**Arabidopsis thaliana DXO1 NAD-capped RNA hydrolase DXO1 [Q8RY73]**

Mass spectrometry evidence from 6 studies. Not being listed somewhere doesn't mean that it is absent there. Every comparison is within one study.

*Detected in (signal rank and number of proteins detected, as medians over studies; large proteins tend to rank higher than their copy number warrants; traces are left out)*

root [#3600 of 7800 (2 studies, 2700 to 4500)]
seed [#3800 of 7800 (1 study)]

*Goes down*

Arabidopsis thaliana Col-0 plants | nitrogen starvation vs control with nitrogen | 2.3x (n=4)
Arabidopsis thaliana plants | nitrogen starvation vs control with nitrogen, in atg5 knockout | 31x (n=4)

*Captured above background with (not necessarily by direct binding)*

streptavidin pull-downs from 10-day-old Arabidopsis thaliana seedlings | PININ-TurboID vs TurboID-YFP control | 16x (n=3)
streptavidin pull-downs from biotin-treated Arabidopsis thaliana seedlings expressing TurboID fusions | DXO1-TurboID pull-down vs YFP-TurboID control | 3400x (n=3)